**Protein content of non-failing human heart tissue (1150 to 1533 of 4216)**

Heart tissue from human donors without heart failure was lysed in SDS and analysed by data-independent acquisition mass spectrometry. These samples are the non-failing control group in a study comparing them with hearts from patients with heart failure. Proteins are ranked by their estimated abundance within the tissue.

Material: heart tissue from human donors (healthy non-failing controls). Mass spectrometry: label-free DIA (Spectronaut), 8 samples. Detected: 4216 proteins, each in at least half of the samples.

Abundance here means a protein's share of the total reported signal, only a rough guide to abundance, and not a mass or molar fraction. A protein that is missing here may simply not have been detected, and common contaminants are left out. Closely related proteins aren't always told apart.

- IGHV3-72 – Immunoglobulin heavy variable 3-72	50 ppm
- ATIC – Bifunctional purine biosynthesis protein ATIC	49 ppm
- HDHD5 – Haloacid dehalogenase-like hydrolase domain-containing 5	49 ppm
- YWHAQ – 14-3-3 protein theta	49 ppm
- LASP1 – LIM and SH3 domain protein 1	49 ppm
- GCSH – Glycine cleavage system H protein, mitochondrial	49 ppm
- AEBP1 – Adipocyte enhancer-binding protein 1	49 ppm
- MLIP – Muscular LMNA-interacting protein	49 ppm
- APMAP – Adipocyte plasma membrane-associated protein	49 ppm
- IGHG4 – Immunoglobulin heavy constant gamma 4	49 ppm
- ADI1 – Acireductone dioxygenase	49 ppm
- NIT2 – Omega-amidase NIT2	49 ppm
- PFDN6 – Prefoldin subunit 6	48 ppm
- PPA2 – Inorganic pyrophosphatase 2, mitochondrial	48 ppm
- LMCD1 – LIM and cysteine-rich domains protein 1	48 ppm
- SERPINH1 – Serpin H1	48 ppm
- PPP1R12C – Protein phosphatase 1 regulatory subunit 12C	48 ppm
- MAP2K1 – Dual specificity mitogen-activated protein kinase kinase 1	48 ppm
- LTBP1 – Latent-transforming growth factor beta-binding protein 1	48 ppm
- RBM3 – RNA-binding protein 3	48 ppm
- CD44 – CD44 antigen	48 ppm
- VPS35 – Vacuolar protein sorting-associated protein 35	48 ppm
- ABHD10 – Palmitoyl-protein thioesterase ABHD10, mitochondrial	48 ppm
- TWF2 – Twinfilin-2	48 ppm
- NUCKS1 – Nuclear ubiquitous casein and cyclin-dependent kinase substrate 1	48 ppm
- PDXP – Chronophin	47 ppm
- A0AAG2TVE0 – Ig-like domain-containing protein	47 ppm
- CPPED1 – Serine/threonine-protein phosphatase CPPED1	47 ppm
- MMUT – Methylmalonyl-CoA mutase, mitochondrial	47 ppm
- ART3 – Ecto-ADP-ribosyltransferase 3	47 ppm
- ARPC3 – Actin-related protein 2/3 complex subunit 3	47 ppm
- LYRM4 – LYR motif-containing protein 4	47 ppm
- UBE2D3 – Ubiquitin-conjugating enzyme E2 D3	47 ppm
- CDC37 – Hsp90 co-chaperone Cdc37	47 ppm
- OPA3 – Optic atrophy 3 protein	46 ppm
- FAHD1 – Oxaloacetate tautomerase FAHD1, mitochondrial	46 ppm
- EEF1B2 – Elongation factor 1-beta	46 ppm
- COL4A4 – Collagen alpha-4(IV) chain	46 ppm
- HNRNPF – Heterogeneous nuclear ribonucleoprotein F	46 ppm
- PTGR2 – Prostaglandin reductase 2	46 ppm
- GPC1 – Glypican-1	46 ppm
- MYO18A – Unconventional myosin-XVIIIa	46 ppm
- CRIP1 – Cysteine-rich protein 1	46 ppm
- MAGT1 – Dolichyl-diphosphooligosaccharide--protein glycosyltransferase subunit MAGT1	46 ppm
- GM2A – Ganglioside GM2 activator	46 ppm
- MECR – Enoyl-[acyl-carrier-protein] reductase, mitochondrial	46 ppm
- PREP – Prolyl endopeptidase	46 ppm
- SEC22B – Vesicle-trafficking protein SEC22b	46 ppm
- CCDC141 – Coiled-coil domain-containing protein 141	46 ppm
- PARP1 – Poly [ADP-ribose] polymerase 1	46 ppm
- PTGR1 – Prostaglandin reductase 1	46 ppm
- PTGFRN – Prostaglandin F2 receptor negative regulator	46 ppm
- MPST – 3-mercaptopyruvate sulfurtransferase	46 ppm
- DDX17 – Probable ATP-dependent RNA helicase DDX17	46 ppm
- SVIL – Supervillin	46 ppm
- SFXN1 – Sideroflexin-1	46 ppm
- LEMD2 – LEM domain-containing protein 2	46 ppm
- DHRS7B – Dehydrogenase/reductase SDR family member 7B	46 ppm
- ANK3 – Ankyrin-3	46 ppm
- MT-ATP8 – ATP synthase F(0) complex subunit 8	46 ppm
- MCTS1 – Malignant T-cell-amplified sequence 1	46 ppm
- ARPC1B – Actin-related protein 2/3 complex subunit 1B	46 ppm
- TAX1BP3 – Tax1-binding protein 3	46 ppm
- H1-10 – Histone H1.10	45 ppm
- CHMP4B – Charged multivesicular body protein 4b	45 ppm
- CISD2 – CDGSH iron-sulfur domain-containing protein 2	45 ppm
- HRG – Histidine-rich glycoprotein	45 ppm
- NDUFAF2 – NADH dehydrogenase [ubiquinone] 1 alpha subcomplex assembly factor 2	45 ppm
- PSMD1 – 26S proteasome non-ATPase regulatory subunit 1	45 ppm
- CSRP1 – Cysteine and glycine-rich protein 1	45 ppm
- PALMD – Palmdelphin	45 ppm
- SUMO2 – Small ubiquitin-related modifier 2	45 ppm
- MCEE – Methylmalonyl-CoA epimerase, mitochondrial	45 ppm
- DAND5 – DAN domain family member 5	45 ppm
- PRXL2A – Peroxiredoxin-like 2A	45 ppm
- STRAP – Serine-threonine kinase receptor-associated protein	45 ppm
- CYB5A – Cytochrome b5	45 ppm
- HARS1 – Histidine--tRNA ligase, cytoplasmic	44 ppm
- ARPC5L – Actin-related protein 2/3 complex subunit 5-like protein	44 ppm
- G3BP1 – Ras GTPase-activating protein-binding protein 1	44 ppm
- HDGFL3 – Hepatoma-derived growth factor-related protein 3	44 ppm
- ITIH4 – Inter-alpha-trypsin inhibitor heavy chain H4	44 ppm
- YBX3 – Y-box-binding protein 3	44 ppm
- PTCD3 – Small ribosomal subunit protein mS39	44 ppm
- HRAS – GTPase HRas	44 ppm
- CPT1A – Carnitine O-palmitoyltransferase 1, liver isoform	44 ppm
- UQCC3 – Ubiquinol-cytochrome-c reductase complex assembly factor 3	44 ppm, seen in 5 of 8
- COL5A3 – Collagen alpha-3(V) chain	44 ppm
- COL6A6 – Collagen alpha-6(VI) chain	44 ppm
- PLS3 – Plastin-3	44 ppm
- TECRL – Trans-2,3-enoyl-CoA reductase-like	44 ppm
- OTUB1 – Ubiquitin thioesterase OTUB1	44 ppm
- BCKDK – Branched-chain alpha-ketoacid dehydrogenase kinase	44 ppm
- DNAJC19 – Mitochondrial import inner membrane translocase subunit TIM14	44 ppm
- NDRG4 – Protein NDRG4	44 ppm
- IGHV4-61/IGHV4-39/IGHV4-59/… – Immunoglobulin heavy variable 4-61	43 ppm
- PSMD6 – 26S proteasome non-ATPase regulatory subunit 6	43 ppm
- ECHDC3 – Enoyl-CoA hydratase domain-containing protein 3, mitochondrial	43 ppm, seen in 6 of 8
- SURF4 – Surfeit locus protein 4	43 ppm
- MRPL9 – Large ribosomal subunit protein bL9m	43 ppm
- ALDH1A1 – Aldehyde dehydrogenase 1A1	43 ppm
- NME3 – Nucleoside diphosphate kinase 3	43 ppm
- COX17 – Cytochrome c oxidase copper chaperone	43 ppm
- TMED9 – Transmembrane emp24 domain-containing protein 9	43 ppm
- MMP23B – Matrix metalloproteinase-23	43 ppm
- POPDC1 – Popeye domain-containing protein 1	43 ppm
- COBL – Protein cordon-bleu	43 ppm
- PDP1 – [Pyruvate dehydrogenase [acetyl-transferring]]-phosphatase 1, mitochondrial	43 ppm
- SNRPE – Small nuclear ribonucleoprotein E	43 ppm
- LRRC32 – Transforming growth factor beta activator LRRC32	43 ppm
- ARF4 – ADP-ribosylation factor 4	43 ppm
- ANXA4 – Annexin A4	43 ppm
- SH3BGRL3 – SH3 domain-binding glutamic acid-rich-like protein 3	43 ppm
- CACNA2D1 – Voltage-dependent calcium channel subunit alpha-2/delta-1	42 ppm
- EIF3A – Eukaryotic translation initiation factor 3 subunit A	42 ppm
- CTSG – Cathepsin G	42 ppm
- PNPO – Pyridoxine-5'-phosphate oxidase	42 ppm
- MAPK1 – Mitogen-activated protein kinase 1	42 ppm
- S100A10 – Protein S100-A10	42 ppm
- ATAD3A – ATPase family AAA domain-containing protein 3A	42 ppm
- CD9 – CD9 antigen	42 ppm
- DSC2 – Desmocollin-2	42 ppm
- RBMX – RNA-binding motif protein, X chromosome	42 ppm
- CHCHD6 – MICOS complex subunit MIC25	42 ppm
- RAB12 – Ras-related protein Rab-12	42 ppm
- ABCB7 – Iron-sulfur clusters transporter ABCB7, mitochondrial	42 ppm
- ACAD9 – Complex I assembly factor ACAD9, mitochondrial	42 ppm
- SCARB2 – Lysosome membrane protein 2	42 ppm
- RHOT1 – Mitochondrial Rho GTPase 1	42 ppm
- IGFBP7 – Insulin-like growth factor-binding protein 7	42 ppm
- THEM6 – Protein THEM6	42 ppm
- SEC23A – Protein transport protein Sec23A	42 ppm
- TMEM143 – Transmembrane protein 143	42 ppm
- SYNGR2 – Synaptogyrin-2	42 ppm
- FAH – Fumarylacetoacetase	42 ppm
- HMGB2 – High mobility group protein B2	41 ppm
- RUVBL2 – RuvB-like 2	41 ppm
- MYDGF – Myeloid-derived growth factor	41 ppm
- HNRNPH3 – Heterogeneous nuclear ribonucleoprotein H3	41 ppm
- MRPS7 – Small ribosomal subunit protein uS7m	41 ppm
- BLVRA – Biliverdin reductase A	41 ppm
- KARS1 – Lysine--tRNA ligase	41 ppm
- XRCC5 – X-ray repair cross-complementing protein 5	41 ppm
- COPS2 – COP9 signalosome complex subunit 2	41 ppm
- SPRYD4 – SPRY domain-containing protein 4	41 ppm
- SPG7 – Mitochondrial inner membrane m-AAA protease component paraplegin	41 ppm
- IGHM – Immunoglobulin heavy constant mu	41 ppm
- SORD – Sorbitol dehydrogenase	41 ppm
- TMEM11 – Transmembrane protein 11, mitochondrial	41 ppm
- PSMD11 – 26S proteasome non-ATPase regulatory subunit 11	41 ppm
- PCYT2 – Ethanolamine-phosphate cytidylyltransferase	41 ppm
- MRPS31 – Small ribosomal subunit protein mS31	41 ppm
- ELOC – Elongin-C	41 ppm
- LBP – Lipopolysaccharide-binding protein	40 ppm
- PAM16 – Mitochondrial import inner membrane translocase subunit TIM16	40 ppm
- CLIC5 – Chloride intracellular channel protein 5	40 ppm
- SLC4A3 – Anion exchange protein 3	40 ppm
- MAIP1 – m-AAA protease-interacting protein 1, mitochondrial	40 ppm
- RAB9A – Ras-related protein Rab-9A	40 ppm
- SDHC – Succinate dehydrogenase cytochrome b560 subunit, mitochondrial	40 ppm
- XRCC6 – X-ray repair cross-complementing protein 6	40 ppm
- TM7SF2 – Delta(14)-sterol reductase TM7SF2	40 ppm
- NSFL1C – NSFL1 cofactor p47	40 ppm
- SET – Protein SET	40 ppm
- MYL7 – Myosin regulatory light chain 2, atrial isoform	40 ppm
- HDHD2 – Haloacid dehalogenase-like hydrolase domain-containing protein 2	40 ppm
- APRT – Adenine phosphoribosyltransferase	40 ppm
- SNTB1 – Beta-1-syntrophin	40 ppm
- MCAM – Cell surface glycoprotein MUC18	40 ppm
- UBE2D1 – Ubiquitin-conjugating enzyme E2 D1	40 ppm
- STT3B – Dolichyl-diphosphooligosaccharide--protein glycosyltransferase subunit STT3B	40 ppm
- NDRG1 – Protein NDRG1	40 ppm
- ISCU – Iron-sulfur cluster assembly enzyme ISCU	40 ppm
- MRPL15 – Large ribosomal subunit protein uL15m	40 ppm
- ARHGDIB – Rho GDP-dissociation inhibitor 2	39 ppm
- NPM1 – Nucleophosmin	39 ppm
- AGRN – Agrin	39 ppm
- MRPS18B – Small ribosomal subunit protein mS40	39 ppm
- ANG – Angiogenin	39 ppm
- SUB1 – Activated RNA polymerase II transcriptional coactivator p15	39 ppm
- PEPD – Xaa-Pro dipeptidase	39 ppm
- NLRX1 – NLR family member X1	39 ppm
- SHMT2 – Serine hydroxymethyltransferase, mitochondrial	39 ppm
- ACAA1 – 3-ketoacyl-CoA thiolase, peroxisomal	39 ppm
- TARS1 – Threonine--tRNA ligase 1, cytoplasmic	39 ppm
- PABPC1 – Polyadenylate-binding protein 1	39 ppm
- COX7A2L – Cytochrome c oxidase subunit 7A2-like, mitochondrial	39 ppm
- RUVBL1 – RuvB-like 1	39 ppm
- MRPS12 – Small ribosomal subunit protein uS12m	39 ppm
- PKN1 – Serine/threonine-protein kinase N1	39 ppm
- KCTD12 – BTB/POZ domain-containing protein KCTD12	39 ppm
- SNX12 – Sorting nexin-12	39 ppm
- PSMD12 – 26S proteasome non-ATPase regulatory subunit 12	38 ppm
- COA6 – Cytochrome c oxidase assembly factor 6 homolog	38 ppm
- ACSS3 – Acyl-CoA synthetase short-chain family member 3, mitochondrial	38 ppm
- EDF1 – Endothelial differentiation-related factor 1	38 ppm
- SRSF1 – Serine/arginine-rich splicing factor 1	38 ppm
- PITRM1 – Presequence protease, mitochondrial	38 ppm
- NUBPL – Iron-sulfur cluster transfer protein NUBPL	38 ppm
- PDCD5 – Programmed cell death protein 5	38 ppm
- RHOA – Transforming protein RhoA	38 ppm
- FDPS – Farnesyl pyrophosphate synthase	38 ppm
- PPT1 – Palmitoyl-protein thioesterase 1	38 ppm
- MAT2B – Methionine adenosyltransferase 2 subunit beta	38 ppm
- MTAP – S-methyl-5'-thioadenosine phosphorylase	38 ppm
- COA3 – Cytochrome c oxidase assembly factor 3 homolog, mitochondrial	38 ppm
- RAD23B – UV excision repair protein RAD23 homolog B	38 ppm
- KTN1 – Kinectin	38 ppm
- LIMCH1 – LIM and calponin homology domains-containing protein 1	38 ppm
- ARCN1 – Coatomer subunit delta	38 ppm
- KHDRBS1 – KH domain-containing, RNA-binding, signal transduction-associated protein 1	38 ppm
- NEDD8 – Ubiquitin-like protein NEDD8	38 ppm
- F2 – Prothrombin	38 ppm
- HMOX2 – Heme oxygenase 2	37 ppm
- RAP1A – Ras-related protein Rap-1A	37 ppm
- DYNC1LI1 – Cytoplasmic dynein 1 light intermediate chain 1	37 ppm
- FAHD2A – Oxaloacetate tautomerase FAHD2A, mitochondrial	37 ppm
- MYH14 – Myosin-14	37 ppm
- MRPS18A – Large ribosomal subunit protein mL66	37 ppm
- SAA4 – Serum amyloid A-4 protein	37 ppm
- SAR1B – Small COPII coat GTPase SAR1B	37 ppm
- ACOT11 – Acyl-coenzyme A thioesterase 11	37 ppm
- EMC7 – Endoplasmic reticulum membrane protein complex subunit 7	37 ppm
- MVP – Major vault protein	37 ppm
- STARD7 – StAR-related lipid transfer protein 7, mitochondrial	37 ppm
- EIF4B – Eukaryotic translation initiation factor 4B	37 ppm
- PLG – Plasminogen	37 ppm
- ATP1B3 – Sodium/potassium-transporting ATPase subunit beta-3	37 ppm
- MATR3 – Matrin-3	37 ppm
- MRPS23 – Small ribosomal subunit protein mS23	37 ppm
- H2AC21 – Histone H2A type 2-B	37 ppm
- HNRNPR – Heterogeneous nuclear ribonucleoprotein R	37 ppm
- HARS2 – Histidine--tRNA ligase, mitochondrial	36 ppm
- HPRT1 – Hypoxanthine-guanine phosphoribosyltransferase	36 ppm
- AP2B1 – AP-2 complex subunit beta	36 ppm
- EIF3C – Eukaryotic translation initiation factor 3 subunit C	36 ppm
- SND1 – Staphylococcal nuclease domain-containing protein 1	36 ppm
- EIF4E – Eukaryotic translation initiation factor 4E	36 ppm
- ANK2 – Ankyrin-2	36 ppm
- DTNA – Dystrobrevin alpha	36 ppm
- NDUFAF4 – NADH dehydrogenase [ubiquinone] 1 alpha subcomplex assembly factor 4	36 ppm
- PPP5C – Serine/threonine-protein phosphatase 5	36 ppm
- EIF3D – Eukaryotic translation initiation factor 3 subunit D	36 ppm
- MRPS11 – Small ribosomal subunit protein uS11m	36 ppm
- ASS1 – Argininosuccinate synthase	36 ppm
- WFS1 – Wolframin	36 ppm
- MRPS25 – Small ribosomal subunit protein mS25	36 ppm
- CLGN – Calmegin	36 ppm
- NHLRC2 – NHL repeat-containing protein 2	36 ppm
- MTIF3 – Translation initiation factor IF-3, mitochondrial	36 ppm
- GABARAPL2 – Gamma-aminobutyric acid receptor-associated protein-like 2	36 ppm
- MRPS28 – Small ribosomal subunit protein bS1m	36 ppm
- SRSF4 – Serine/arginine-rich splicing factor 4	36 ppm
- CDS2 – Phosphatidate cytidylyltransferase 2	36 ppm
- STT3A – Dolichyl-diphosphooligosaccharide--protein glycosyltransferase subunit STT3A	36 ppm
- FLNB – Filamin-B	36 ppm
- TRA2B – Transformer-2 protein homolog beta	36 ppm
- LAMP2 – Lysosome-associated membrane glycoprotein 2	36 ppm
- USP5 – Ubiquitin carboxyl-terminal hydrolase 5	36 ppm
- AKR1A1 – Aldo-keto reductase family 1 member A1	35 ppm
- PDIA4 – Protein disulfide-isomerase A4	35 ppm
- LTBP4 – Latent-transforming growth factor beta-binding protein 4	35 ppm
- MYZAP – Myocardial zonula adherens protein	35 ppm
- ECHDC1 – Ethylmalonyl-CoA decarboxylase	35 ppm
- AHSA1 – Activator of 90 kDa heat shock protein ATPase homolog 1	35 ppm
- FLOT1 – Flotillin-1	35 ppm
- SNRPD1 – Small nuclear ribonucleoprotein Sm D1	35 ppm
- PECAM1 – Platelet endothelial cell adhesion molecule	35 ppm
- SMC1A – Structural maintenance of chromosomes protein 1A	35 ppm
- LYRM7 – Complex III assembly factor LYRM7	35 ppm
- HEXB – Beta-hexosaminidase subunit beta	35 ppm
- CRKL – Crk-like protein	35 ppm
- PACSIN2 – Protein kinase C and casein kinase substrate in neurons protein 2	35 ppm
- DCTN2 – Dynactin subunit 2	35 ppm
- BPNT1 – 3'(2'),5'-bisphosphate nucleotidase 1	35 ppm
- PRKAG2 – 5'-AMP-activated protein kinase subunit gamma-2	35 ppm
- LRPAP1 – Alpha-2-macroglobulin receptor-associated protein	35 ppm
- EIF4G1 – Eukaryotic translation initiation factor 4 gamma 1	35 ppm
- PSMB2 – Proteasome subunit beta type-2	35 ppm
- CSNK1A1 – Casein kinase I isoform alpha	35 ppm
- TFRC – Transferrin receptor protein 1	35 ppm
- IQGAP1 – Ras GTPase-activating-like protein IQGAP1	35 ppm
- PDE6D – Retinal rod rhodopsin-sensitive cGMP 3',5'-cyclic phosphodiesterase subunit delta	35 ppm
- DPP7 – Dipeptidyl peptidase 2	35 ppm
- ANKRD1 – Ankyrin repeat domain-containing protein 1	35 ppm
- CARS2 – Probable cysteine--tRNA ligase, mitochondrial	35 ppm
- HLA-B – HLA class I histocompatibility antigen, B alpha chain	35 ppm
- VBP1 – Prefoldin subunit 3	35 ppm
- CHCHD2 – Coiled-coil-helix-coiled-coil-helix domain-containing protein 2	34 ppm
- SLC25A1 – Tricarboxylate transport protein, mitochondrial	34 ppm
- MSRA – Mitochondrial peptide methionine sulfoxide reductase	34 ppm
- PDE1C – Dual specificity calcium/calmodulin-dependent 3',5'-cyclic nucleotide phosphodiesterase 1C	34 ppm
- CD81 – CD81 antigen	34 ppm
- DARS2 – Aspartate--tRNA ligase, mitochondrial	34 ppm
- HECTD1 – E3 ubiquitin-protein ligase HECTD1	34 ppm
- BST2 – Bone marrow stromal antigen 2	34 ppm
- NIT1 – Deaminated glutathione amidase	34 ppm
- PPA1 – Inorganic pyrophosphatase	34 ppm
- RER1 – Protein RER1	34 ppm
- MRPL17 – Large ribosomal subunit protein bL17m	34 ppm
- PRMT1 – Protein arginine N-methyltransferase 1	34 ppm
- NAGK – N-acetyl-D-glucosamine kinase	34 ppm
- DMAC2L – ATP synthase subunit s, mitochondrial	34 ppm
- PDK2 – [Pyruvate dehydrogenase (acetyl-transferring)] kinase isozyme 2, mitochondrial	34 ppm
- PRKDC – DNA-dependent protein kinase catalytic subunit	34 ppm
- NAXD – ATP-dependent (S)-NAD(P)H-hydrate dehydratase	34 ppm
- GRSF1 – G-rich sequence factor 1	34 ppm
- EIF3I – Eukaryotic translation initiation factor 3 subunit I	34 ppm
- PLPBP – Pyridoxal phosphate homeostasis protein	34 ppm
- TMX4 – Thioredoxin-related transmembrane protein 4	34 ppm
- SNRPD2 – Small nuclear ribonucleoprotein Sm D2	33 ppm
- RBM24 – RNA-binding protein 24	33 ppm
- C1QC – Complement C1q subcomponent subunit C	33 ppm
- SARS1 – Serine--tRNA ligase, cytoplasmic	33 ppm
- MAPK14 – Mitogen-activated protein kinase 14	33 ppm
- RTCA – RNA 3'-terminal phosphate cyclase	33 ppm
- CBR3 – Carbonyl reductase [NADPH] 3	33 ppm
- ATP6V1A – V-type proton ATPase catalytic subunit A	33 ppm
- HNRNPAB – Heterogeneous nuclear ribonucleoprotein A/B	33 ppm
- LTBP2 – Latent-transforming growth factor beta-binding protein 2	33 ppm
- UBL5 – Ubiquitin-like protein 5	33 ppm
- SPEG – Striated muscle preferentially expressed protein kinase	33 ppm
- CFI – Complement factor I	33 ppm
- DDAH2 – Putative hydrolase DDAH2	33 ppm
- SNX2 – Sorting nexin-2	33 ppm
- QARS1 – Glutamine--tRNA ligase	33 ppm
- NAA15 – N-alpha-acetyltransferase 15, NatA auxiliary subunit	33 ppm
- PRDX4 – Peroxiredoxin-4	33 ppm
- MSRB3 – Methionine-R-sulfoxide reductase B3	33 ppm
- NUDC – Nuclear migration protein nudC	33 ppm
- SMYD2 – N-lysine methyltransferase SMYD2	33 ppm
- ARPC5 – Actin-related protein 2/3 complex subunit 5	33 ppm
- ARMCX1 – Armadillo repeat-containing X-linked protein 1	33 ppm
- HSPA12B – Heat shock 70 kDa protein 12B	33 ppm
- ABHD11 – sn-1-specific diacylglycerol lipase ABHD11	33 ppm
- OBSL1 – Obscurin-like protein 1	33 ppm
- CIRBP – Cold-inducible RNA-binding protein	33 ppm
- AIMP1 – Aminoacyl tRNA synthase complex-interacting multifunctional protein 1	33 ppm
- MEMO1 – Protein MEMO1	33 ppm
- CYFIP1 – Cytoplasmic FMR1-interacting protein 1	32 ppm
- TFG – Protein TFG	32 ppm
- HNRNPUL2 – Heterogeneous nuclear ribonucleoprotein U-like protein 2	32 ppm
- LRP1 – Prolow-density lipoprotein receptor-related protein 1	32 ppm
- PDCD10 – Programmed cell death protein 10	32 ppm
- TMSB4X – Thymosin beta-4	32 ppm
- C11orf54 – Ester hydrolase C11orf54	32 ppm
- C1QB – Complement C1q subcomponent subunit B	32 ppm
- SEPTIN11 – Septin-11	32 ppm
- OPLAH – 5-oxoprolinase	32 ppm
- STAT3 – Signal transducer and activator of transcription 3	32 ppm
- PTPRM – Receptor-type tyrosine-protein phosphatase mu	32 ppm
- EBP – 3-beta-hydroxysteroid-Delta(8),Delta(7)-isomerase	32 ppm
- ANP32A – Acidic leucine-rich nuclear phosphoprotein 32 family member A	32 ppm
- CRELD1 – Protein disulfide isomerase CRELD1	32 ppm
- EML1 – Echinoderm microtubule-associated protein-like 1	32 ppm
- TPP2 – Tripeptidyl-peptidase 2	32 ppm
- TUBB3 – Tubulin beta-3 chain	32 ppm
- LYNX1 – Ly-6/neurotoxin-like protein 1	32 ppm
- RALY – RNA-binding protein Raly	32 ppm
- ETFRF1 – Electron transfer flavoprotein regulatory factor 1	32 ppm
- TIMM13 – Mitochondrial import inner membrane translocase subunit Tim13	32 ppm
- C5 – Complement C5	32 ppm
- DYNC1I2 – Cytoplasmic dynein 1 intermediate chain 2	32 ppm
- FUS – RNA-binding protein FUS	32 ppm
- GRB2 – Growth factor receptor-bound protein 2	32 ppm
- MRPL41 – Large ribosomal subunit protein mL41	32 ppm
- PDCD6 – Programmed cell death protein 6	32 ppm
- NUDT16 – U8 snoRNA-decapping enzyme	31 ppm
- MAPRE1 – Microtubule-associated protein RP/EB family member 1	31 ppm
- MRPL22 – Large ribosomal subunit protein uL22m	31 ppm
- MRPS5 – Small ribosomal subunit protein uS5m	31 ppm
- SACM1L – Phosphatidylinositol-3-phosphatase SAC1	31 ppm
- GPD2 – Glycerol-3-phosphate dehydrogenase, mitochondrial	31 ppm
- PPP1R12A – Protein phosphatase 1 regulatory subunit 12A	31 ppm
- HCCS – Holocytochrome c-type synthase	31 ppm
- EWSR1 – RNA-binding protein EWS	31 ppm
- PPP2R5A – Serine/threonine-protein phosphatase 2A 56 kDa regulatory subunit alpha isoform	31 ppm
- LMAN2 – Vesicular integral-membrane protein VIP36	31 ppm
- DUT – Deoxyuridine 5'-triphosphate nucleotidohydrolase, mitochondrial	31 ppm
- RRAGA – Ras-related GTP-binding protein A	31 ppm
- HOMER1 – Homer protein homolog 1	31 ppm
- CAPZA1 – F-actin-capping protein subunit alpha-1	31 ppm
- SSB – Lupus La protein	31 ppm
- ILVBL – 2-hydroxyacyl-CoA lyase 2	31 ppm